== Sus scrofa NOP2 nucleolar protein (NOP2) [F1SLR6] ==

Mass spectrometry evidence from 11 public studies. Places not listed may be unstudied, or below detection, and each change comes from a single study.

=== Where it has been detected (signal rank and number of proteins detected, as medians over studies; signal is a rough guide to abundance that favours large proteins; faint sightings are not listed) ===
• pancreatic ductal organoids | rank 1200 of 8300 (1 study)
• IPEC-J2 cells (Sus scrofa with Salmonella enterica) | rank 730 of 2100 (1 study)
• IPEC-J2 cells | rank 820 of 2000 (1 study)
• pancreas | rank 1500 of 6500 (2 studies, 1400 to 1600)
• peripheral blood mononuclear cells | rank 1300 of 2800 (1 study)
• granulosa cells | rank 1500 of 3700 (2 studies, 1300 to 1600)
• lung | rank 2000 of 6100 (1 study)
• anterior pituitary cells | rank 2100 of 6400 (1 study)
• cecum | rank 2400 of 3500 (1 study)
• liver | rank 3500 of 5600 (1 study)